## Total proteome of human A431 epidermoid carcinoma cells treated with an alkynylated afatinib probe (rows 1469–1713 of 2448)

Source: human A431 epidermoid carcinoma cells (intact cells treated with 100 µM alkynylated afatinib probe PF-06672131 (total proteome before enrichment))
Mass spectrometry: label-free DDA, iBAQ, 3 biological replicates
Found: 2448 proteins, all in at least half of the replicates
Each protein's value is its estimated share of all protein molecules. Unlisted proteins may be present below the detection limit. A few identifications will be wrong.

1469. Aconitate hydratase, mitochondrial (ACO2) [Q99798] — 83 ppm
1470. N-acetyltaurine hydrolase (PTER) [Q96BW5] — 83 ppm
1471. Procollagen-lysine,2-oxoglutarate 5-dioxygenase 1 (PLOD1) [Q02809] — 83 ppm
1472. Ribosomal protein S6 kinase alpha-1 (RPS6KA1) [Q15418] — 83 ppm
1473. 5'-nucleotidase (NT5E) [P21589] — 83 ppm
1474. NADH dehydrogenase [ubiquinone] 1 alpha subcomplex subunit 10, mitochondrial (NDUFA10) [O95299] — 83 ppm
1475. Serine/arginine-rich splicing factor 11 (SRSF11) [Q05519] — 82 ppm
1476. Mitochondrial import inner membrane translocase subunit TIM44 (TIMM44) [O43615] — 82 ppm
1477. Pre-mRNA-splicing factor SPF27 (BCAS2) [O75934] — 82 ppm
1478. Protein FAM98B (FAM98B) [Q52LJ0] — 82 ppm
1479. NAD(P) transhydrogenase, mitochondrial (NNT) [Q13423] — 82 ppm
1480. Small ribosomal subunit protein mS29 (DAP3) [P51398] — 81 ppm
1481. Glutamine amidotransferase-like class 1 domain-containing protein 3, mitochondrial (GATD3) [P0DPI2] — 81 ppm
1482. Ribonucleoprotein PTB-binding 1 (RAVER1) [Q8IY67] — 81 ppm
1483. V-type proton ATPase subunit d 1 (ATP6V0D1) [P61421] — 81 ppm
1484. Secretory carrier-associated membrane protein 3 (SCAMP3) [O14828] — 81 ppm, detected in 2 of 3
1485. DNA-directed RNA polymerase II subunit RPB1 (POLR2A) [P24928] — 80 ppm
1486. Splicing factor 45 (RBM17) [Q96I25] — 80 ppm
1487. E3 ubiquitin-protein ligase UHRF1 (UHRF1) [Q96T88] — 80 ppm
1488. Uroporphyrinogen decarboxylase (UROD) [P06132] — 80 ppm
1489. Small ribosomal subunit protein mS40 (MRPS18B) [Q9Y676] — 80 ppm, detected in 2 of 3
1490. Serine/threonine-protein phosphatase 4 catalytic subunit (PPP4C) [P60510] — 80 ppm
1491. Dynamin-2 (DNM2) [P50570] — 79 ppm
1492. NADH dehydrogenase [ubiquinone] iron-sulfur protein 8, mitochondrial (NDUFS8) [O00217] — 79 ppm
1493. Dolichyl-diphosphooligosaccharide--protein glycosyltransferase subunit MAGT1 (MAGT1) [Q9H0U3] — 79 ppm
1494. Ubiquilin-4 (UBQLN4) [Q9NRR5] — 79 ppm
1495. Adenosine deaminase (ADA) [P00813] — 79 ppm
1496. Brain-enriched guanylate kinase-associated protein (BEGAIN) [Q9BUH8] — 79 ppm
1497. RNA-binding protein with serine-rich domain 1 (RNPS1) [Q15287] — 79 ppm, detected in 2 of 3
1498. Gasdermin-D (GSDMD) [P57764] — 79 ppm
1499. Thimet oligopeptidase (THOP1) [P52888] — 79 ppm
1500. Monofunctional C1-tetrahydrofolate synthase, mitochondrial (MTHFD1L) [Q6UB35] — 79 ppm
1501. DNA polymerase alpha catalytic subunit (POLA1) [P09884] — 78 ppm
1502. RNA-binding protein 3 (RBM3) [P98179] — 78 ppm
1503. Ras-related protein Rab-13 (RAB13) [P51153] — 78 ppm
1504. Bax inhibitor 1 (TMBIM6) [P55061] — 78 ppm, detected in 2 of 3
1505. Protein flightless-1 homolog (FLII) [Q13045] — 78 ppm
1506. Nuclear ubiquitous casein and cyclin-dependent kinase substrate 1 (NUCKS1) [Q9H1E3] — 78 ppm
1507. Plakophilin-2 (PKP2) [Q99959] — 78 ppm
1508. Tumor protein D53 (TPD52L1) [Q16890] — 78 ppm
1509. Cyclin-dependent kinase 6 (CDK6) [Q00534] — 78 ppm
1510. Prolyl 4-hydroxylase subunit alpha-1 (P4HA1) [P13674] — 78 ppm
1511. E3 ubiquitin-protein ligase CHIP (STUB1) [Q9UNE7] — 77 ppm
1512. Large ribosomal subunit protein mL39 (MRPL39) [Q9NYK5] — 77 ppm
1513. General vesicular transport factor p115 (USO1) [O60763] — 77 ppm
1514. WD repeat-containing protein 36 (WDR36) [Q8NI36] — 77 ppm
1515. Torsin-1A-interacting protein 2 (TOR1AIP2) [Q8NFQ8] — 77 ppm
1516. Translocation protein SEC62 (SEC62) [Q99442] — 77 ppm
1517. Ferritin heavy chain (FTH1) [P02794] — 77 ppm
1518. Small nuclear ribonucleoprotein G (SNRPG/SNRPGP15) [P62308] — 76 ppm, detected in 2 of 3
1519. Large ribosomal subunit protein eL18 (RPL18) [Q07020] — 76 ppm
1520. Xaa-Pro dipeptidase (PEPD) [P12955] — 76 ppm
1521. Kinesin light chain 2 (KLC2) [Q9H0B6] — 76 ppm
1522. Small ribosomal subunit protein uS19 (RPS15) [P62841] — 75 ppm
1523. Metal cation symporter ZIP14 (SLC39A14) [Q15043] — 75 ppm
1524. Mitochondrial import receptor subunit TOM6 homolog (TOMM6) [Q96B49] — 75 ppm, detected in 2 of 3
1525. Notchless protein homolog 1 (NLE1) [Q9NVX2] — 75 ppm
1526. Mitochondrial fission 1 protein (FIS1) [Q9Y3D6] — 75 ppm, detected in 2 of 3
1527. Vitamin K epoxide reductase complex subunit 1-like protein 1 (VKORC1L1) [Q8N0U8] — 75 ppm
1528. Biliverdin reductase A (BLVRA) [P53004] — 75 ppm
1529. V-type proton ATPase 116 kDa subunit a 1 (ATP6V0A1) [Q93050] — 75 ppm, detected in 2 of 3
1530. Stearoyl-CoA desaturase (SCD) [O00767] — 75 ppm
1531. Glomulin (GLMN) [Q92990] — 75 ppm
1532. Aldehyde dehydrogenase family 3 member A2 (ALDH3A2) [P51648] — 75 ppm
1533. U4/U6 small nuclear ribonucleoprotein Prp31 (PRPF31) [Q8WWY3] — 75 ppm
1534. U4/U6 small nuclear ribonucleoprotein Prp3 (PRPF3) [O43395] — 74 ppm
1535. Ubiquitin carboxyl-terminal hydrolase 10 (USP10) [Q14694] — 74 ppm
1536. Corrinoid adenosyltransferase MMAB (MMAB) [Q96EY8] — 74 ppm
1537. Large ribosomal subunit protein mL64 (GADD45GIP1) [Q8TAE8] — 74 ppm
1538. NADH dehydrogenase [ubiquinone] iron-sulfur protein 6, mitochondrial (NDUFS6) [O75380] — 74 ppm
1539. Ubiquitin-like domain-containing CTD phosphatase 1 (UBLCP1) [Q8WVY7] — 74 ppm
1540. Polypeptide N-acetylgalactosaminyltransferase 2 (GALNT2) [Q10471] — 74 ppm
1541. Syntaxin-7 (STX7) [O15400] — 74 ppm
1542. Mitochondrial proton/calcium exchanger protein (LETM1) [O95202] — 73 ppm
1543. 3'(2'),5'-bisphosphate nucleotidase 1 (BPNT1) [O95861] — 73 ppm
1544. ADP-ribosylation factor-like protein 1 (ARL1) [P40616] — 73 ppm
1545. Cleavage stimulation factor subunit 3 (CSTF3) [Q12996] — 73 ppm
1546. DNA topoisomerase 1 (TOP1) [P11387] — 73 ppm
1547. Palmitoyl-protein thioesterase ABHD10, mitochondrial (ABHD10) [Q9NUJ1] — 73 ppm
1548. Leucine-rich repeat flightless-interacting protein 1 (LRRFIP1) [Q32MZ4] — 73 ppm
1549. Radixin (RDX) [P35241] — 73 ppm
1550. NADPH--cytochrome P450 reductase (POR) [P16435] — 73 ppm
1551. Replication factor C subunit 3 (RFC3) [P40938] — 73 ppm
1552. Gamma-synuclein (SNCG) [O76070] — 73 ppm, detected in 2 of 3
1553. mRNA cap guanine-N(7) methyltransferase (RNMT) [O43148] — 73 ppm
1554. Scavenger receptor class B member 1 (SCARB1) [Q8WTV0] — 73 ppm
1555. Mitochondrial-processing peptidase subunit beta (PMPCB) [O75439] — 73 ppm
1556. Casein kinase II subunit alpha' (CSNK2A2) [P19784] — 72 ppm
1557. Nucleolar protein 11 (NOL11) [Q9H8H0] — 72 ppm
1558. Peptidyl-prolyl cis-trans isomerase F, mitochondrial (PPIF) [P30405] — 72 ppm
1559. Signal recognition particle receptor subunit alpha (SRPRA) [P08240] — 71 ppm
1560. Ribosomal protein S6 kinase alpha-3 (RPS6KA3) [P51812] — 71 ppm
1561. Condensin complex subunit 1 (NCAPD2) [Q15021] — 71 ppm
1562. Coronin-7 (CORO7) [P57737] — 71 ppm
1563. Oligoribonuclease, mitochondrial (REXO2) [Q9Y3B8] — 71 ppm
1564. COMM domain-containing protein 9 (COMMD9) [Q9P000] — 71 ppm
1565. Large ribosomal subunit protein mL37 (MRPL37) [Q9BZE1] — 71 ppm
1566. Dual specificity mitogen-activated protein kinase kinase 1 (MAP2K1) [Q02750] — 71 ppm
1567. Large ribosomal subunit protein uL10m (MRPL10) [Q7Z7H8] — 71 ppm
1568. Replication factor C subunit 5 (RFC5) [P40937] — 71 ppm
1569. Ribosome biogenesis protein BOP1 (BOP1) [Q14137] — 70 ppm
1570. Electrogenic aspartate/glutamate antiporter SLC25A13, mitochondrial (SLC25A13) [Q9UJS0] — 70 ppm
1571. Early endosome antigen 1 (EEA1) [Q15075] — 70 ppm
1572. MICOS complex subunit MIC13 (MICOS13) [Q5XKP0] — 70 ppm, detected in 2 of 3
1573. Cullin-1 (CUL1) [Q13616] — 70 ppm
1574. Serine/threonine-protein phosphatase 2A activator (PTPA) [Q15257] — 70 ppm, detected in 2 of 3
1575. V-type proton ATPase subunit B, brain isoform (ATP6V1B2) [P21281] — 70 ppm
1576. U3 small nucleolar RNA-interacting protein 2 (RRP9) [O43818] — 69 ppm
1577. Glutamate-rich WD repeat-containing protein 1 (GRWD1) [Q9BQ67] — 69 ppm
1578. Ras GTPase-activating protein-binding protein 2 (G3BP2) [Q9UN86] — 69 ppm
1579. Protein SAAL1 (SAAL1) [Q96ER3] — 69 ppm
1580. Serine/threonine-protein kinase 3 (STK3) [Q13188] — 69 ppm
1581. Clathrin light chain A (CLTA) [P09496] — 69 ppm
1582. Bifunctional methylenetetrahydrofolate dehydrogenase/cyclohydrolase, mitochondrial (MTHFD2) [P13995] — 69 ppm
1583. Cytosolic Fe-S cluster assembly factor NUBP2 (NUBP2) [Q9Y5Y2] — 69 ppm
1584. WD repeat-containing protein 5 (WDR5) [P61964] — 69 ppm
1585. Phosphoribosylformylglycinamidine synthase (PFAS) [O15067] — 69 ppm
1586. Transforming protein RhoA (RHOA) [P61586] — 69 ppm
1587. Nuclear pore complex protein Nup160 (NUP160) [Q12769] — 68 ppm
1588. UDP-N-acetylhexosamine pyrophosphorylase (UAP1) [Q16222] — 68 ppm
1589. NADPH:adrenodoxin oxidoreductase, mitochondrial (FDXR) [P22570] — 68 ppm
1590. Phostensin (PPP1R18) [Q6NYC8] — 68 ppm
1591. Cytosolic Fe-S cluster assembly factor NUBP1 (NUBP1) [P53384] — 67 ppm
1592. Oxysterol-binding protein 1 (OSBP) [P22059] — 67 ppm
1593. Acetyl-coenzyme A synthetase, cytoplasmic (ACSS2) [Q9NR19] — 67 ppm
1594. Inosine triphosphate pyrophosphatase (ITPA) [Q9BY32] — 67 ppm, detected in 2 of 3
1595. Pre-mRNA-processing factor 6 (PRPF6) [O94906] — 67 ppm
1596. Bifunctional coenzyme A synthase (COASY) [Q13057] — 67 ppm
1597. C-terminal-binding protein 2 (CTBP2) [P56545] — 67 ppm
1598. Ubiquitin/ISG15-conjugating enzyme E2 L6 (UBE2L6) [O14933] — 67 ppm, detected in 2 of 3
1599. Alkyldihydroxyacetonephosphate synthase, peroxisomal (AGPS) [O00116] — 66 ppm
1600. Phosphoserine phosphatase (PSPH) [P78330] — 66 ppm
1601. Liprin-alpha-1 (PPFIA1) [Q13136] — 66 ppm
1602. Transgelin (TAGLN) [Q01995] — 66 ppm
1603. Acireductone dioxygenase (ADI1) [Q9BV57] — 66 ppm
1604. PDZ and LIM domain protein 5 (PDLIM5) [Q96HC4] — 66 ppm
1605. Glutathione S-transferase LANCL1 (LANCL1) [O43813] — 66 ppm, detected in 2 of 3
1606. cAMP-dependent protein kinase catalytic subunit alpha (PRKACA/PRKACB) [P17612] — 66 ppm
1607. Voltage-gated monoatomic cation channel TMEM109 (TMEM109) [Q9BVC6] — 66 ppm, detected in 2 of 3
1608. Golgi phosphoprotein 3 (GOLPH3) [Q9H4A6] — 66 ppm
1609. G-patch domain and KOW motifs-containing protein (GPKOW) [Q92917] — 66 ppm
1610. Transducin beta-like protein 2 (TBL2) [Q9Y4P3] — 65 ppm
1611. TraB domain-containing protein (TRABD) [Q9H4I3] — 65 ppm
1612. Alpha-parvin (PARVA) [Q9NVD7] — 65 ppm
1613. Phosphomevalonate kinase (PMVK) [Q15126] — 65 ppm, detected in 2 of 3
1614. CD2 antigen cytoplasmic tail-binding protein 2 (CD2BP2) [O95400] — 65 ppm
1615. Monocarboxylate transporter 4 (SLC16A3) [O15427] — 65 ppm, detected in 2 of 3
1616. Glycerol-3-phosphate phosphatase (PGP) [A6NDG6] — 65 ppm
1617. Protein unc-45 homolog A (UNC45A) [Q9H3U1] — 65 ppm
1618. Exosome complex component RRP43 (EXOSC8) [Q96B26] — 65 ppm, detected in 2 of 3
1619. Spliceosome-associated protein CWC15 homolog (CWC15) [Q9P013] — 65 ppm
1620. Signal peptidase complex catalytic subunit SEC11A (SEC11A) [P67812] — 64 ppm
1621. Ribosome biogenesis regulatory protein homolog (RRS1) [Q15050] — 64 ppm
1622. Vesicle-associated membrane protein 7 (VAMP7) [P51809] — 64 ppm
1623. 28S rRNA (cytosine(4447)-C(5))-methyltransferase (NOP2) [P46087] — 64 ppm
1624. Xaa-Arg dipeptidase (PM20D2) [Q8IYS1] — 64 ppm
1625. Protein FAM98A (FAM98A) [Q8NCA5] — 64 ppm
1626. Immunoglobulin-binding protein 1 (IGBP1) [P78318] — 64 ppm
1627. CD44 antigen (CD44) [P16070] — 64 ppm, detected in 2 of 3
1628. COP9 signalosome complex subunit 2 (COPS2) [P61201] — 63 ppm
1629. Enoyl-CoA hydratase domain-containing protein 3, mitochondrial (ECHDC3) [Q96DC8] — 63 ppm
1630. 2'-5'-oligoadenylate synthase 3 (OAS3) [Q9Y6K5] — 63 ppm
1631. AP-3 complex subunit mu-1 (AP3M1) [Q9Y2T2] — 63 ppm
1632. NADH dehydrogenase [ubiquinone] 1 beta subcomplex subunit 10 (NDUFB10) [O96000] — 62 ppm, detected in 2 of 3
1633. Abasic site processing protein HMCES (HMCES) [Q96FZ2] — 62 ppm
1634. Pseudouridylate synthase 7 homolog (PUS7) [Q96PZ0] — 62 ppm
1635. Occludin (OCLN) [Q16625] — 62 ppm, detected in 2 of 3
1636. Holocytochrome c-type synthase (HCCS) [P53701] — 62 ppm
1637. Nucleolar protein 56 (NOP56) [O00567] — 62 ppm
1638. Tyrosine-protein kinase Yes (YES1) [P07947] — 62 ppm
1639. Metastasis-associated protein MTA2 (MTA2) [O94776] — 62 ppm
1640. DnaJ homolog subfamily C member 2 (DNAJC2) [Q99543] — 61 ppm
1641. Spliceosome associated factor 3, U4/U6 recycling protein (SART3) [Q15020] — 61 ppm
1642. Protein enabled homolog (ENAH) [Q8N8S7] — 61 ppm
1643. Calcium-binding protein 39 (CAB39) [Q9Y376] — 61 ppm
1644. NADH dehydrogenase [ubiquinone] 1 alpha subcomplex subunit 9, mitochondrial (NDUFA9) [Q16795] — 61 ppm
1645. AH receptor-interacting protein (AIP) [O00170] — 61 ppm
1646. Paraspeckle component 1 (PSPC1) [Q8WXF1] — 61 ppm
1647. Developmentally-regulated GTP-binding protein 2 (DRG2) [P55039] — 61 ppm
1648. Ubiquitin-conjugating enzyme E2 K (UBE2K) [P61086] — 61 ppm, detected in 2 of 3
1649. 5'-3' exoribonuclease 2 (XRN2) [Q9H0D6] — 61 ppm
1650. Growth hormone-inducible transmembrane protein (GHITM) [Q9H3K2] — 60 ppm
1651. Mitochondrial antiviral-signaling protein (MAVS) [Q7Z434] — 60 ppm
1652. Acetoacetyl-CoA synthetase (AACS) [Q86V21] — 60 ppm
1653. Ribonuclease P protein subunit p30 (RPP30) [P78346] — 60 ppm
1654. E3 ubiquitin-protein ligase RNF114 (RNF114) [Q9Y508] — 60 ppm
1655. Large ribosomal subunit protein bL9m (MRPL9) [Q9BYD2] — 60 ppm, detected in 2 of 3
1656. Prenylcysteine oxidase 1 (PCYOX1) [Q9UHG3] — 60 ppm
1657. Peptidyl-tRNA hydrolase 2, mitochondrial (PTRH2) [Q9Y3E5] — 60 ppm
1658. Proteasome subunit beta type-8 (PSMB8) [P28062] — 60 ppm
1659. Splicing factor 3A subunit 2 (SF3A2) [Q15428] — 60 ppm
1660. Diphthine methyl ester synthase (DPH5) [Q9H2P9] — 59 ppm
1661. Protein CIP2A (CIP2A) [Q8TCG1] — 59 ppm
1662. Endoplasmic reticulum metallopeptidase 1 (ERMP1) [Q7Z2K6] — 59 ppm
1663. Serine/threonine-protein phosphatase PP1-beta catalytic subunit (PPP1CB) [P62140] — 59 ppm
1664. DNA (cytosine-5)-methyltransferase 1 (DNMT1) [P26358] — 59 ppm
1665. Transportin-3 (TNPO3) [Q9Y5L0] — 59 ppm
1666. Methylcrotonoyl-CoA carboxylase beta chain, mitochondrial (MCCC2) [Q9HCC0] — 58 ppm
1667. Serpin B8 (SERPINB8) [P50452] — 58 ppm
1668. Secretory carrier-associated membrane protein 1 (SCAMP1) [O15126] — 58 ppm
1669. DNA-directed RNA polymerase II subunit RPB2 (POLR2B) [P30876] — 58 ppm
1670. Tyrosine--tRNA ligase, mitochondrial (YARS2) [Q9Y2Z4] — 58 ppm
1671. Glucose-induced degradation protein 8 homolog (GID8) [Q9NWU2] — 57 ppm, detected in 2 of 3
1672. Sorting nexin-6 (SNX6) [Q9UNH7] — 57 ppm
1673. Tight junction protein 1 (TJP1) [Q07157] — 57 ppm
1674. NADH dehydrogenase [ubiquinone] flavoprotein 1, mitochondrial (NDUFV1) [P49821] — 57 ppm
1675. Histone H1.10 (H1-10) [Q92522] — 57 ppm
1676. ATP-dependent 6-phosphofructokinase, liver type (PFKL) [P17858] — 57 ppm
1677. Pinin (PNN) [Q9H307] — 57 ppm
1678. Pyridoxal kinase (PDXK) [O00764] — 57 ppm
1679. Exosome complex component RRP40 (EXOSC3) [Q9NQT5] — 57 ppm, detected in 2 of 3
1680. Phosphorylated adapter RNA export protein (PHAX) [Q9H814] — 57 ppm
1681. Zinc finger CCCH domain-containing protein 14 (ZC3H14) [Q6PJT7] — 57 ppm
1682. Mini-chromosome maintenance complex-binding protein (MCMBP) [Q9BTE3] — 57 ppm
1683. U4/U6 small nuclear ribonucleoprotein Prp4 (PRPF4) [O43172] — 57 ppm
1684. OCIA domain-containing protein 1 (OCIAD1) [Q9NX40] — 57 ppm
1685. Reticulon-4 (RTN4) [Q9NQC3] — 57 ppm
1686. KH domain-containing RNA-binding protein QKI (QKI) [Q96PU8] — 57 ppm
1687. WW domain-binding protein 11 (WBP11) [Q9Y2W2] — 56 ppm
1688. Glutamine amidotransferase-like class 1 domain-containing protein 1 (GATD1) [Q8NB37] — 56 ppm
1689. Glycogen [starch] synthase, muscle (GYS1) [P13807] — 56 ppm
1690. NADH-ubiquinone oxidoreductase 75 kDa subunit, mitochondrial (NDUFS1) [P28331] — 56 ppm
1691. Transmembrane emp24 domain-containing protein 7 (TMED7) [Q9Y3B3] — 56 ppm
1692. Integrin alpha-2 (ITGA2) [P17301] — 56 ppm
1693. E3 ubiquitin-protein ligase DTX3L (DTX3L) [Q8TDB6] — 56 ppm
1694. Ras-related protein Rab-25 (RAB25) [P57735] — 55 ppm, detected in 2 of 3
1695. Damage-control phosphatase ARMT1 (ARMT1) [Q9H993] — 55 ppm
1696. PAT complex subunit CCDC47 (CCDC47) [Q96A33] — 55 ppm
1697. Double-strand-break repair protein rad21 homolog (RAD21) [O60216] — 55 ppm
1698. GrpE protein homolog 1, mitochondrial (GRPEL1) [Q9HAV7] — 55 ppm
1699. ATP-dependent DNA helicase Q1 (RECQL) [P46063] — 55 ppm
1700. U8 snoRNA-decapping enzyme (NUDT16) [Q96DE0] — 55 ppm
1701. Pachytene checkpoint protein 2 homolog (TRIP13) [Q15645] — 55 ppm
1702. Large proline-rich protein BAG6 (BAG6) [P46379] — 55 ppm
1703. 3-ketoacyl-CoA thiolase, peroxisomal (ACAA1) [P09110] — 55 ppm
1704. Protein transport protein Sec31A (SEC31A) [O94979] — 55 ppm
1705. Sorting nexin-4 (SNX4) [O95219] — 54 ppm
1706. Nucleoporin NUP35 (NUP35) [Q8NFH5] — 54 ppm, detected in 2 of 3
1707. Structural maintenance of chromosomes protein 3 (SMC3) [Q9UQE7] — 54 ppm
1708. Mitochondrial glutamate carrier 1 (SLC25A22) [Q9H936] — 54 ppm
1709. Nuclear inhibitor of protein phosphatase 1 (PPP1R8) [Q12972] — 54 ppm
1710. Zinc finger CCCH-type antiviral protein 1 (ZC3HAV1) [Q7Z2W4] — 54 ppm
1711. Cytoplasmic aconitate hydratase (ACO1) [P21399] — 54 ppm
1712. SEC23-interacting protein (SEC23IP) [Q9Y6Y8] — 54 ppm
1713. Peroxisomal acyl-coenzyme A oxidase 1 (ACOX1) [Q15067] — 54 ppm